## EGFR interactors pulled down with cetuximab from human PC9 lung adenocarcinoma cells

PC9 is a human non-small cell lung cancer line carrying an EGFR exon 19 deletion, which keeps the receptor kinase constantly active and makes the cells sensitive to the EGFR inhibitor gefitinib. EGFR and its bound partners were captured from cell lysates with cetuximab, a therapeutic antibody against the receptor's extracellular domain. The comparison is against a pull-down with non-specific mouse IgG, so proteins higher with cetuximab are candidate EGFR-associated proteins.

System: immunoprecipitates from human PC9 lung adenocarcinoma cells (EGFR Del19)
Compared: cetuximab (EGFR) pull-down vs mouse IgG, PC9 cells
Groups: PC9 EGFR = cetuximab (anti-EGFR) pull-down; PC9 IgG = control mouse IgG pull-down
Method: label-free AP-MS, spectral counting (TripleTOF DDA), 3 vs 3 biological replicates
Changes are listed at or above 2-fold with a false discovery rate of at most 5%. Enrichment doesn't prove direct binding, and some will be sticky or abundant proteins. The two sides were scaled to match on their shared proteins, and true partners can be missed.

Of 899 proteins tested, 16 were enriched.

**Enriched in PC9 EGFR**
EGFR (Epidermal growth factor receptor): 25x, 3/3 agree; ILF3 (Interleukin enhancer-binding factor 3): 18x, 3/3 agree; ACTB (Actin, cytoplasmic 1): 12x, 3/3 agree; HSPA1A (Heat shock 70 kDa protein 1A): 4.5x, 3/3 agree; GAPDH (Glyceraldehyde-3-phosphate dehydrogenase): 2.6x, 3/3 agree.

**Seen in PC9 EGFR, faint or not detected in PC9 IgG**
TUBB (Tubulin beta chain): 3/3 replicates; TUBA4A (Tubulin alpha-4A chain): 3/3 replicates; HSP90AA1 (Heat shock protein HSP 90-alpha): 3/3 replicates; TUBB4B (Tubulin beta-4B chain): 3/3 replicates; CDC37 (Hsp90 co-chaperone Cdc37): 3/3 replicates; ERRFI1 (ERBB receptor feedback inhibitor 1): 3/3 replicates; ITGB4 (Integrin beta-4): 3/3 replicates; TFRC (Transferrin receptor protein 1): 3/3 replicates.
GRB2 (Growth factor receptor-bound protein 2): 3/3 replicates; JUP (Junction plakoglobin): 3/3 replicates; SLC3A2 (Amino acid transporter heavy chain SLC3A2): 3/3 replicates.

Besides EGFR itself, the adaptor GRB2, the feedback inhibitor ERRFI1 (MIG6) and the HSP90 co-chaperone CDC37 were detected only with cetuximab, all well-established partners of the active receptor. Actin, tubulins and GAPDH are also enriched, but these abundant proteins often co-purify nonspecifically in pull-downs and may not be direct interactors.